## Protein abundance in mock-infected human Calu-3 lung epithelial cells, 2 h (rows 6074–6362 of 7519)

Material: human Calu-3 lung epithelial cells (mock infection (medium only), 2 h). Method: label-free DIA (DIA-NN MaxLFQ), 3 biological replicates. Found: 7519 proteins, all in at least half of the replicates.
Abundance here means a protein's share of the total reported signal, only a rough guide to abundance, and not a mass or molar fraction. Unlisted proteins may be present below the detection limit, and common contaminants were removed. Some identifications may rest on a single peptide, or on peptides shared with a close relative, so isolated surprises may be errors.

| Symbol | Accession | Name | Amount (ppm) | Detected in |
| --- | --- | --- | --- | --- |
| ARG1 | P05089 | Arginase-1 | 8.1 | 3/3 |
| NSL1 | Q96IY1 | Kinetochore-associated protein NSL1 homolog | 8.1 | 3/3 |
| RBPJ | Q06330 | Recombining binding protein suppressor of hairless | 8.1 | 3/3 |
| IKZF3 | Q9UKT9 | Zinc finger protein Aiolos | 8.1 | 3/3 |
| ANAPC13 | Q9BS18 | Anaphase-promoting complex subunit 13 | 8.1 | 3/3 |
| ZSWIM8 | A7E2V4 | Zinc finger SWIM domain-containing protein 8 | 8.1 | 3/3 |
| ACD | Q96AP0 | Adrenocortical dysplasia protein homolog | 8.1 | 2/3 |
| GUCY1B1 | Q02153 | Guanylate cyclase soluble subunit beta-1 | 8.1 | 3/3 |
| USP28 | Q96RU2 | Ubiquitin carboxyl-terminal hydrolase 28 | 8.1 | 3/3 |
| CAV2 | P51636 | Caveolin-2 | 8.1 | 3/3 |
| ARHGAP21 | Q5T5U3 | Rho GTPase-activating protein 21 | 8.1 | 3/3 |
| ME3 | Q16798 | NADP-dependent malic enzyme, mitochondrial | 8.1 | 3/3 |
| ACTMAP | Q5BKX5 | Actin maturation protease | 8.1 | 3/3 |
| CEACAM6 | P40199 | Cell adhesion molecule CEACAM6 | 8.1 | 3/3 |
| CES1P1 | Q9UKY3 | Putative inactive carboxylesterase 4 | 8.1 | 3/3 |
| RSPH14 | Q9UHP6 | Radial spoke head 14 homolog | 8 | 3/3 |
| SLC25A29 | Q8N8R3 | Mitochondrial basic amino acids transporter | 8 | 3/3 |
| COA1 | Q9GZY4 | Cytochrome c oxidase assembly factor 1 homolog | 8 | 3/3 |
| SMARCAL1 | Q9NZC9 | SWI/SNF-related matrix-associated actin-dependent regulator of chromatin subfamily A-like protein 1 | 8 | 3/3 |
| DGKE | P52429 | Diacylglycerol kinase epsilon | 8 | 3/3 |
| PANK3 | Q9H999 | Pantothenate kinase 3 | 8 | 3/3 |
| SMDT1 | Q9H4I9 | Essential MCU regulator, mitochondrial | 8 | 3/3 |
| TMPPE | Q6ZT21 | Transmembrane protein with metallophosphoesterase domain | 8 | 3/3 |
| ZFYVE27 | Q5T4F4 | Protrudin | 8 | 3/3 |
| L3MBTL2 | Q969R5 | Lethal(3)malignant brain tumor-like protein 2 | 8 | 3/3 |
| EXOG | Q9Y2C4 | Nuclease EXOG, mitochondrial | 8 | 3/3 |
| MTMR3 | Q13615 | Phosphatidylinositol-3,5-bisphosphate 3-phosphatase MTMR3 | 8 | 3/3 |
| AKR1D1 | P51857 | Aldo-keto reductase family 1 member D1 | 8 | 2/3 |
| TSC22D1 | Q15714 | TSC22 domain family protein 1 | 8 | 3/3 |
| GORAB | Q5T7V8 | RAB6-interacting golgin | 8 | 3/3 |
| SMUG1 | Q53HV7 | Single-strand selective monofunctional uracil DNA glycosylase | 8 | 3/3 |
| CUL7 | Q14999 | Cullin-7 | 8 | 3/3 |
| RYBP | Q8N488 | RING1 and YY1-binding protein | 8 | 3/3 |
| MED8 | Q96G25 | Mediator of RNA polymerase II transcription subunit 8 | 8 | 3/3 |
| IFT80 | Q9P2H3 | Intraflagellar transport protein 80 homolog | 8 | 3/3 |
| TBC1D20 | Q96BZ9 | TBC1 domain family member 20 | 8 | 3/3 |
| MTRES1 | Q9P0P8 | Mitochondrial transcription rescue factor 1 | 7.9 | 3/3 |
| TASOR2 | Q5VWN6 | Protein TASOR 2 | 7.9 | 3/3 |
| FMC1 | Q96HJ9 | Protein FMC1 homolog | 7.9 | 2/3 |
| NCAPD3 | P42695 | Condensin-2 complex subunit D3 | 7.9 | 3/3 |
| USF1 | P22415 | Upstream stimulatory factor 1 | 7.9 | 3/3 |
| SLC7A6OS | Q96CW6 | Probable RNA polymerase II nuclear localization protein SLC7A6OS | 7.9 | 3/3 |
| PPP1R16A | Q96I34 | Protein phosphatase 1 regulatory subunit 16A | 7.9 | 3/3 |
| GSDMA | Q96QA5 | Gasdermin-A | 7.9 | 3/3 |
| KIF20A | O95235 | Kinesin-like protein KIF20A | 7.9 | 3/3 |
| DLGAP5 | Q15398 | Disks large-associated protein 5 | 7.9 | 3/3 |
| PBLD | P30039 | Phenazine biosynthesis-like domain-containing protein | 7.9 | 3/3 |
| ZNF532 | Q9HCE3 | Zinc finger protein 532 | 7.9 | 3/3 |
| CHKB | Q9Y259 | Choline/ethanolamine kinase | 7.9 | 3/3 |
| CHAC2 | Q8WUX2 | Glutathione-specific gamma-glutamylcyclotransferase 2 | 7.9 | 3/3 |
| CTDSPL | O15194 | CTD small phosphatase-like protein | 7.9 | 3/3 |
| NUS1 | Q96E22 | Dehydrodolichyl diphosphate synthase complex subunit NUS1 | 7.9 | 3/3 |
| COMTD1 | Q86VU5 | Catechol O-methyltransferase domain-containing protein 1 | 7.9 | 3/3 |
| TARBP1 | Q13395 | tRNA (guanosine(18)-2'-O)-methyltransferase TARBP1 | 7.9 | 3/3 |
| KDM3A | Q9Y4C1 | Lysine-specific demethylase 3A | 7.9 | 3/3 |
| CFAP36 | Q96G28 | Cilia- and flagella-associated protein 36 | 7.8 | 3/3 |
| CDPF1 | Q6NVV7 | Cysteine-rich DPF motif domain-containing protein 1 | 7.8 | 3/3 |
| SORT1 | Q99523 | Sortilin | 7.8 | 3/3 |
| ITM2C | Q9NQX7 | Integral membrane protein 2C | 7.8 | 3/3 |
| ZNF768 | Q9H5H4 | Zinc finger protein 768 | 7.8 | 3/3 |
| ARVCF | O00192 | Splicing regulator ARVCF | 7.8 | 3/3 |
| PMS1 | P54277 | PMS1 protein homolog 1 | 7.8 | 3/3 |
| MAP2K6 | P52564 | Dual specificity mitogen-activated protein kinase kinase 6 | 7.8 | 3/3 |
| TOR3A | Q9H497 | Torsin-3A | 7.8 | 3/3 |
| RECQL4 | O94761 | ATP-dependent DNA helicase Q4 | 7.8 | 2/3 |
| E2F3 | O00716 | Transcription factor E2F3 | 7.8 | 3/3 |
| ATG13 | O75143 | Autophagy-related protein 13 | 7.8 | 3/3 |
| CPNE2 | Q96FN4 | Copine-2 | 7.8 | 3/3 |
| UBN1 | Q9NPG3 | Ubinuclein-1 | 7.8 | 3/3 |
| SEPSECS | Q9HD40 | O-phosphoseryl-tRNA(Sec) selenium transferase | 7.8 | 3/3 |
| RFX1 | P22670 | MHC class II regulatory factor RFX1 | 7.8 | 3/3 |
| NBL1 | P41271 | Neuroblastoma suppressor of tumorigenicity 1 | 7.8 | 3/3 |
| GMIP | Q9P107 | GEM-interacting protein | 7.8 | 3/3 |
| APBA3 | O96018 | Amyloid-beta A4 precursor protein-binding family A member 3 | 7.8 | 3/3 |
| NCOA3 | Q9Y6Q9 | Nuclear receptor coactivator 3 | 7.8 | 3/3 |
| RGL3 | Q3MIN7 | Ral guanine nucleotide dissociation stimulator-like 3 | 7.8 | 3/3 |
| CLDND1 | Q9NY35 | Claudin domain-containing protein 1 | 7.8 | 3/3 |
| TTF2 | Q9UNY4 | Transcription termination factor 2 | 7.8 | 3/3 |
| MINDY2 | Q8NBR6 | Ubiquitin carboxyl-terminal hydrolase MINDY-2 | 7.7 | 3/3 |
| MAP3K2 | Q9Y2U5 | Mitogen-activated protein kinase kinase kinase 2 | 7.7 | 3/3 |
| SLC39A14 | Q15043 | Metal cation symporter ZIP14 | 7.7 | 3/3 |
| SLC35A3 | Q9Y2D2 | UDP-N-acetylglucosamine transporter | 7.7 | 3/3 |
| AKR7A3 | O95154 | Aldo-keto reductase family 7 member A3 | 7.7 | 3/3 |
| IL4I1 | Q96RQ9 | L-amino-acid oxidase | 7.7 | 3/3 |
| TMEM132A | Q24JP5 | Transmembrane protein 132A | 7.7 | 3/3 |
| HELZ | P42694 | Probable helicase with zinc finger domain | 7.7 | 3/3 |
| MED4 | Q9NPJ6 | Mediator of RNA polymerase II transcription subunit 4 | 7.7 | 3/3 |
| HFE | Q30201 | Hereditary hemochromatosis protein | 7.7 | 3/3 |
| MCUB | Q9NWR8 | Calcium uniporter regulatory subunit MCUb, mitochondrial | 7.7 | 3/3 |
| TPK1 | Q9H3S4 | Thiamine pyrophosphokinase 1 | 7.7 | 3/3 |
| CASP1 | P29466 | Caspase-1 | 7.7 | 3/3 |
| CLN5 | O75503 | Bis(monoacylglycero)phosphate synthase CLN5 | 7.7 | 3/3 |
| MAP7D3 | Q8IWC1 | MAP7 domain-containing protein 3 | 7.7 | 3/3 |
| TENT4B | Q8NDF8 | Terminal nucleotidyltransferase 4B | 7.7 | 3/3 |
| SENP2 | Q9HC62 | Sentrin-specific protease 2 | 7.7 | 3/3 |
| CAPN15 | O75808 | Calpain-15 | 7.7 | 3/3 |
| TGS1 | Q96RS0 | Trimethylguanosine synthase | 7.7 | 3/3 |
| PTGES | O14684 | Prostaglandin E synthase | 7.7 | 3/3 |
| NFRKB | Q6P4R8 | Nuclear factor related to kappa-B-binding protein | 7.7 | 3/3 |
| SIRT3 | Q9NTG7 | NAD-dependent protein deacetylase sirtuin-3, mitochondrial | 7.7 | 3/3 |
| TAF9B | Q9HBM6 | Transcription initiation factor TFIID subunit 9B | 7.6 | 3/3 |
| SLC20A1 | Q8WUM9 | Sodium-dependent phosphate transporter 1 | 7.6 | 3/3 |
| L3MBTL3 | Q96JM7 | Lethal(3)malignant brain tumor-like protein 3 | 7.6 | 3/3 |
| ENY2 | Q9NPA8 | Transcription and mRNA export factor ENY2 | 7.6 | 3/3 |
| PDGFC | Q9NRA1 | Platelet-derived growth factor C | 7.6 | 3/3 |
| PIGN | O95427 | GPI ethanolamine phosphate transferase 1 | 7.6 | 3/3 |
| LURAP1L | Q8IV03 | Leucine rich adaptor protein 1-like | 7.6 | 3/3 |
| BAG1 | Q99933 | BAG family molecular chaperone regulator 1 | 7.6 | 3/3 |
| FMNL2 | Q96PY5 | Formin-like protein 2 | 7.6 | 3/3 |
| CD68 | P34810 | Macrosialin | 7.6 | 2/3 |
| SMTN | P53814 | Smoothelin | 7.6 | 3/3 |
| SMG6 | Q86US8 | Telomerase-binding protein EST1A | 7.6 | 3/3 |
| CRLF3 | Q8IUI8 | Cytokine receptor-like factor 3 | 7.6 | 3/3 |
| SLC6A6 | P31641 | Sodium- and chloride-dependent taurine transporter | 7.6 | 3/3 |
| FUNDC1 | Q8IVP5 | FUN14 domain-containing protein 1 | 7.6 | 3/3 |
| FAM234A | Q9H0X4 | Protein FAM234A | 7.6 | 3/3 |
| SLFN11 | Q7Z7L1 | Schlafen family member 11 | 7.6 | 3/3 |
| CD40 | P25942 | Tumor necrosis factor receptor superfamily member 5 | 7.6 | 2/3 |
| RASSF6 | Q6ZTQ3 | Ras association domain-containing protein 6 | 7.6 | 3/3 |
| LIN9 | Q5TKA1 | Protein lin-9 homolog | 7.6 | 3/3 |
| POLG2 | Q9UHN1 | DNA polymerase subunit gamma-2 | 7.5 | 3/3 |
| SRXN1 | Q9BYN0 | Sulfiredoxin-1 | 7.5 | 3/3 |
| GLB1L2 | Q8IW92 | Beta-galactosidase-1-like protein 2 | 7.5 | 3/3 |
| PLEKHG2 | Q9H7P9 | Pleckstrin homology domain-containing family G member 2 | 7.5 | 3/3 |
| KCTD18 | Q6PI47 | BTB/POZ domain-containing protein KCTD18 | 7.5 | 3/3 |
| ZNF316 | A6NFI3 | Zinc finger protein 316 | 7.5 | 3/3 |
| XDH | P47989 | Xanthine dehydrogenase/oxidase | 7.5 | 3/3 |
| FAM135A | Q9P2D6 | Protein FAM135A | 7.5 | 3/3 |
| ANKRD27 | Q96NW4 | Ankyrin repeat domain-containing protein 27 | 7.5 | 3/3 |
| NOL8 | Q76FK4 | Nucleolar protein 8 | 7.5 | 3/3 |
| HLA-DPB1 | P04440 | HLA class II histocompatibility antigen, DP beta 1 chain | 7.5 | 3/3 |
| TAF3 | Q5VWG9 | Transcription initiation factor TFIID subunit 3 | 7.5 | 2/3 |
| KEAP1 | Q14145 | Kelch-like ECH-associated protein 1 | 7.5 | 3/3 |
| SYNGR3 | O43761 | Synaptogyrin-3 | 7.5 | 3/3 |
| TGFBRAP1 | Q8WUH2 | Transforming growth factor-beta receptor-associated protein 1 | 7.5 | 3/3 |
| NOL12 | Q9UGY1 | Nucleolar protein 12 | 7.5 | 3/3 |
| NRP1 | O14786 | Neuropilin-1 | 7.5 | 3/3 |
| ARHGEF10 | O15013 | Rho guanine nucleotide exchange factor 10 | 7.5 | 3/3 |
| PRRC2B | Q5JSZ5 | Protein PRRC2B | 7.4 | 3/3 |
| C2orf69 | Q8N8R5 | Mitochondrial protein C2orf69 | 7.4 | 3/3 |
| B4GALT4 | O60513 | Beta-1,4-galactosyltransferase 4 | 7.4 | 3/3 |
| FAM111B | Q6SJ93 | Serine protease FAM111B | 7.4 | 3/3 |
| NABP1 | Q96AH0 | SOSS complex subunit B2 | 7.4 | 3/3 |
| TXNDC11 | Q6PKC3 | Thioredoxin domain-containing protein 11 | 7.4 | 3/3 |
| JTB | O76095 | Protein JTB | 7.4 | 3/3 |
| DOP1B | Q9Y3R5 | Protein DOP1B | 7.4 | 3/3 |
| RNF123 | Q5XPI4 | E3 ubiquitin-protein ligase RNF123 | 7.4 | 3/3 |
| KIRREL1 | Q96J84 | Kin of IRRE-like protein 1 | 7.4 | 3/3 |
| NTAQ1 | Q96HA8 | Protein N-terminal glutamine amidohydrolase | 7.4 | 3/3 |
| METTL3 | Q86U44 | N(6)-adenosine-methyltransferase catalytic subunit METTL3 | 7.4 | 3/3 |
| KIF18A | Q8NI77 | Kinesin-like protein KIF18A | 7.4 | 3/3 |
| COMMD1 | Q8N668 | COMM domain-containing protein 1 | 7.4 | 3/3 |
| H1-3 | P16402 | Histone H1.3 | 7.4 | 3/3 |
| FPGS | Q05932 | Folylpolyglutamate synthase, mitochondrial | 7.4 | 3/3 |
| CDK16 | Q00536 | Cyclin-dependent kinase 16 | 7.4 | 3/3 |
| ZCCHC10 | Q8TBK6 | Zinc finger CCHC domain-containing protein 10 | 7.4 | 3/3 |
| HYKK | A2RU49 | Hydroxylysine kinase | 7.4 | 3/3 |
| MITD1 | Q8WV92 | MIT domain-containing protein 1 | 7.4 | 3/3 |
| ARL14EP | Q8N8R7 | ARL14 effector protein | 7.3 | 3/3 |
| PHLDB1 | Q86UU1 | Pleckstrin homology-like domain family B member 1 | 7.3 | 3/3 |
| PRSS23 | O95084 | Serine protease 23 | 7.3 | 3/3 |
| RNF34 | Q969K3 | E3 ubiquitin-protein ligase RNF34 | 7.3 | 3/3 |
| APOBEC3B | Q9UH17 | DNA dC->dU-editing enzyme APOBEC-3B | 7.3 | 3/3 |
| AGAP3 | Q96P47 | Arf-GAP with GTPase, ANK repeat and PH domain-containing protein 3 | 7.3 | 3/3 |
| TRPC4AP | Q8TEL6 | Short transient receptor potential channel 4-associated protein | 7.3 | 3/3 |
| NOS1AP | O75052 | Carboxyl-terminal PDZ ligand of neuronal nitric oxide synthase protein | 7.3 | 3/3 |
| ENPP5 | Q9UJA9 | Ectonucleotide pyrophosphatase/phosphodiesterase family member 5 | 7.3 | 3/3 |
| ARID4B | Q4LE39 | AT-rich interactive domain-containing protein 4B | 7.3 | 3/3 |
| CRBN | Q96SW2 | Protein cereblon | 7.3 | 3/3 |
| CLEC16A | Q2KHT3 | Protein CLEC16A | 7.3 | 3/3 |
| ALDOB | P05062 | Fructose-bisphosphate aldolase B | 7.3 | 3/3 |
| NR2C2 | P49116 | Nuclear receptor subfamily 2 group C member 2 | 7.3 | 3/3 |
| PIP5K1C | O60331 | Phosphatidylinositol 4-phosphate 5-kinase type-1 gamma | 7.3 | 3/3 |
| TEFM | Q96QE5 | Transcription elongation factor, mitochondrial | 7.3 | 3/3 |
| RNASEH1 | O60930 | Ribonuclease H1 | 7.3 | 3/3 |
| PRKCZ | Q05513 | Protein kinase C zeta type | 7.3 | 3/3 |
| NUDT14 | O95848 | Uridine diphosphate glucose pyrophosphatase NUDT14 | 7.3 | 3/3 |
| LIPT1 | Q9Y234 | Lipoyl amidotransferase LIPT1, mitochondrial | 7.3 | 3/3 |
| TAF6 | P49848 | Transcription initiation factor TFIID subunit 6 | 7.3 | 3/3 |
| ESS2 | Q96DF8 | Splicing factor ESS-2 homolog | 7.3 | 3/3 |
| KLHL11 | Q9NVR0 | Kelch-like protein 11 | 7.2 | 3/3 |
| CKS1B | P61024 | Cyclin-dependent kinases regulatory subunit 1 | 7.2 | 3/3 |
| SERINC3 | Q13530 | Serine incorporator 3 | 7.2 | 3/3 |
| WDR7 | Q9Y4E6 | WD repeat-containing protein 7 | 7.2 | 3/3 |
| KIF14 | Q15058 | Kinesin-like protein KIF14 | 7.2 | 3/3 |
| IQCE | Q6IPM2 | IQ domain-containing protein E | 7.2 | 3/3 |
| MPZL2 | O60487 | Myelin protein zero-like protein 2 | 7.2 | 3/3 |
| ALKBH7 | Q9BT30 | Alpha-ketoglutarate-dependent dioxygenase alkB homolog 7, mitochondrial | 7.2 | 3/3 |
| GPBP1L1 | Q9HC44 | Vasculin-like protein 1 | 7.2 | 3/3 |
| ATAT1 | Q5SQI0 | Alpha-tubulin N-acetyltransferase 1 | 7.2 | 3/3 |
| HS3ST1 | O14792 | Heparan sulfate glucosamine 3-O-sulfotransferase 1 | 7.2 | 3/3 |
| DEF6 | Q9H4E7 | Differentially expressed in FDCP 6 homolog | 7.2 | 3/3 |
| ALS2CL | Q60I27 | ALS2 C-terminal-like protein | 7.2 | 3/3 |
| PLEK2 | Q9NYT0 | Pleckstrin-2 | 7.2 | 3/3 |
| WBP4 | O75554 | WW domain-binding protein 4 | 7.2 | 3/3 |
| CCDC85C | A6NKD9 | Coiled-coil domain-containing protein 85C | 7.2 | 3/3 |
| RSRC1 | Q96IZ7 | Serine/Arginine-related protein 53 | 7.2 | 3/3 |
| CHST3 | Q7LGC8 | Carbohydrate sulfotransferase 3 | 7.2 | 3/3 |
| MTRF1 | O75570 | Peptide chain release factor 1, mitochondrial | 7.2 | 3/3 |
| CDCA5 | Q96FF9 | Sororin | 7.2 | 3/3 |
| PIP4P1 | Q86T03 | Type 1 phosphatidylinositol 4,5-bisphosphate 4-phosphatase | 7.2 | 3/3 |
| PIGX | Q8TBF5 | GPI alpha-1,4-mannosyltransferase I, stabilizing subunit | 7.2 | 2/3 |
| FAM118B | Q9BPY3 | Protein FAM118B | 7.2 | 3/3 |
| C2CD2 | Q9Y426 | C2 domain-containing protein 2 | 7.2 | 3/3 |
| ANTXR2 | P58335 | Anthrax toxin receptor 2 | 7.2 | 3/3 |
| SNX13 | Q9Y5W8 | Sorting nexin-13 | 7.2 | 3/3 |
| SLC25A36 | Q96CQ1 | Solute carrier family 25 member 36 | 7.2 | 3/3 |
| SLC5A6 | Q9Y289 | Sodium-dependent multivitamin transporter | 7.2 | 3/3 |
| SPINDOC | Q9BUA3 | Spindlin interactor and repressor of chromatin-binding protein | 7.2 | 3/3 |
| IL17RA | Q96F46 | Interleukin-17 receptor A | 7.2 | 3/3 |
| TSPAN1 | O60635 | Tetraspanin-1 | 7.2 | 2/3 |
| C19orf47 | Q8N9M1 | Uncharacterized protein C19orf47 | 7.1 | 3/3 |
| UBTD2 | Q8WUN7 | Ubiquitin domain-containing protein 2 | 7.1 | 3/3 |
| INTS6 | Q9UL03 | Integrator complex subunit 6 | 7.1 | 3/3 |
| R3HDM1 | Q15032 | R3H domain-containing protein 1 | 7.1 | 3/3 |
| NEGR1 | Q7Z3B1 | Neuronal growth regulator 1 | 7.1 | 3/3 |
| KMT2D | O14686 | Histone-lysine N-methyltransferase 2D | 7.1 | 3/3 |
| KANSL1 | Q7Z3B3 | KAT8 regulatory NSL complex subunit 1 | 7.1 | 3/3 |
| SP1 | P08047 | Transcription factor Sp1 | 7.1 | 3/3 |
| SCEL | O95171 | Sciellin | 7.1 | 3/3 |
| VWA1 | Q6PCB0 | von Willebrand factor A domain-containing protein 1 | 7.1 | 3/3 |
| CETN3 | O15182 | Centrin-3 | 7.1 | 3/3 |
| CNOT6L | Q96LI5 | CCR4-NOT transcription complex subunit 6-like | 7.1 | 2/3 |
| FADS3 | Q9Y5Q0 | Fatty acid desaturase 3 | 7.1 | 2/3 |
| CDC45 | O75419 | Cell division control protein 45 homolog | 7.1 | 3/3 |
| DUS3L | Q96G46 | tRNA-dihydrouridine(47) synthase [NAD(P)(+)]-like | 7.1 | 3/3 |
| ATRN | O75882 | Attractin | 7.1 | 3/3 |
| NAV1 | Q8NEY1 | Neuron navigator 1 | 7.1 | 3/3 |
| MFAP3 | P55082 | Microfibril-associated glycoprotein 3 | 7 | 3/3 |
| ARHGAP32 | A7KAX9 | Rho GTPase-activating protein 32 | 7 | 3/3 |
| ABCD4 | O14678 | Lysosomal cobalamin transporter ABCD4 | 7 | 3/3 |
| RANBP6 | O60518 | Ran-binding protein 6 | 7 | 3/3 |
| UQCC5 | Q8WVI0 | Ubiquinol-cytochrome c reductase complex assembly factor 5 | 7 | 3/3 |
| ASB1 | Q9Y576 | Ankyrin repeat and SOCS box protein 1 | 7 | 3/3 |
| RNF41 | Q9H4P4 | E3 ubiquitin-protein ligase NRDP1 | 7 | 3/3 |
| NDST1 | P52848 | Bifunctional heparan sulfate N-deacetylase/N-sulfotransferase 1 | 7 | 3/3 |
| GMEB1 | Q9Y692 | Glucocorticoid modulatory element-binding protein 1 | 7 | 3/3 |
| STX16 | O14662 | Syntaxin-16 | 7 | 3/3 |
| TANC2 | Q9HCD6 | Protein TANC2 | 7 | 3/3 |
| TMT1A | Q9H8H3 | Thiol S-methyltransferase TMT1A | 7 | 3/3 |
| FSAF1 | Q8NDD1 | 40S small subunit processome assembly factor 1 | 7 | 3/3 |
| OTUD5 | Q96G74 | OTU domain-containing protein 5 | 7 | 3/3 |
| CBR3 | O75828 | Carbonyl reductase [NADPH] 3 | 7 | 2/3 |
| SEC14L1 | Q92503 | SEC14-like protein 1 | 7 | 3/3 |
| SPATS2 | Q86XZ4 | Spermatogenesis-associated serine-rich protein 2 | 7 | 3/3 |
| ELL | P55199 | RNA polymerase II elongation factor ELL | 6.9 | 3/3 |
| EHMT1 | Q9H9B1 | Histone-lysine N-methyltransferase EHMT1 | 6.9 | 3/3 |
| TAB2 | Q9NYJ8 | TGF-beta-activated kinase 1 and MAP3K7-binding protein 2 | 6.9 | 3/3 |
| DNAJB14 | Q8TBM8 | DnaJ homolog subfamily B member 14 | 6.9 | 3/3 |
| NCOA7 | Q8NI08 | Nuclear receptor coactivator 7 | 6.9 | 3/3 |
| SAP30 | O75446 | Histone deacetylase complex subunit SAP30 | 6.9 | 3/3 |
| RHBDF2 | Q6PJF5 | Inactive rhomboid protein 2 | 6.9 | 3/3 |
| TOP3A | Q13472 | DNA topoisomerase 3-alpha | 6.9 | 3/3 |
| PLEKHM1 | Q9Y4G2 | Pleckstrin homology domain-containing family M member 1 | 6.9 | 3/3 |
| UHRF2 | Q96PU4 | E3 ubiquitin-protein ligase UHRF2 | 6.9 | 3/3 |
| SCAP | Q12770 | Sterol regulatory element-binding protein cleavage-activating protein | 6.9 | 3/3 |
| EIF1 | P41567 | Eukaryotic translation initiation factor 1 | 6.9 | 3/3 |
| KRIT1 | O00522 | Krev interaction trapped protein 1 | 6.9 | 3/3 |
| RPAP2 | Q8IXW5 | Putative RNA polymerase II subunit B1 CTD phosphatase RPAP2 | 6.9 | 3/3 |
| CELSR1 | Q9NYQ6 | Cadherin EGF LAG seven-pass G-type receptor 1 | 6.9 | 3/3 |
| PTCD2 | Q8WV60 | Pentatricopeptide repeat-containing protein 2, mitochondrial | 6.9 | 3/3 |
| CCDC90B | Q9GZT6 | Coiled-coil domain-containing protein 90B, mitochondrial | 6.9 | 3/3 |
| LRCH4 | O75427 | Leucine-rich repeat and calponin homology domain-containing protein 4 | 6.9 | 3/3 |
| CRB3 | Q9BUF7 | Protein crumbs homolog 3 | 6.9 | 3/3 |
| IDUA | P35475 | Alpha-L-iduronidase | 6.9 | 3/3 |
| FBXW11 | Q9UKB1 | F-box/WD repeat-containing protein 11 | 6.9 | 3/3 |
| FLNC | Q14315 | Filamin-C | 6.9 | 3/3 |
| ZYG11B | Q9C0D3 | Protein zyg-11 homolog B | 6.9 | 3/3 |
| RUSC1 | Q9BVN2 | AP-4 complex accessory subunit RUSC1 | 6.9 | 3/3 |
| FNTB | P49356 | Protein farnesyltransferase subunit beta | 6.9 | 3/3 |
| CCNYL1 | Q8N7R7 | Cyclin-Y-like protein 1 | 6.9 | 3/3 |
| TUT7 | Q5VYS8 | Terminal uridylyltransferase 7 | 6.8 | 3/3 |
| FOSB | P53539 | Protein FosB | 6.8 | 3/3 |
| COL10A1 | Q03692 | Collagen alpha-1(X) chain | 6.8 | 3/3 |
| LRG1 | P02750 | Leucine-rich alpha-2-glycoprotein | 6.8 | 3/3 |
| IFT22 | Q9H7X7 | Intraflagellar transport protein 22 homolog | 6.8 | 3/3 |
| MIS12 | Q9H081 | Protein MIS12 homolog | 6.8 | 3/3 |
| CASP2 | P42575 | Caspase-2 | 6.8 | 3/3 |
| RANBP17 | Q9H2T7 | Ran-binding protein 17 | 6.8 | 3/3 |
| PTOV1 | Q86YD1 | Prostate tumor-overexpressed gene 1 protein | 6.8 | 3/3 |
| ZMYND11 | Q15326 | Zinc finger MYND domain-containing protein 11 | 6.8 | 3/3 |
| C1orf122 | Q6ZSJ8 | Uncharacterized protein C1orf122 | 6.8 | 3/3 |
| PHLDB3 | Q6NSJ2 | Pleckstrin homology-like domain family B member 3 | 6.8 | 3/3 |
| FARP1 | Q9Y4F1 | FERM, ARHGEF and pleckstrin domain-containing protein 1 | 6.8 | 3/3 |
| TMTC2 | Q8N394 | Protein O-mannosyl-transferase TMTC2 | 6.8 | 3/3 |
| CGNL1 | Q0VF96 | Cingulin-like protein 1 | 6.8 | 3/3 |
| ESRRA | P11474 | Steroid hormone receptor ERR1 | 6.7 | 3/3 |
| ERICH5 | Q6P6B1 | Glutamate-rich protein 5 | 6.7 | 3/3 |
| DNAJC16 | Q9Y2G8 | DnaJ homolog subfamily C member 16 | 6.7 | 3/3 |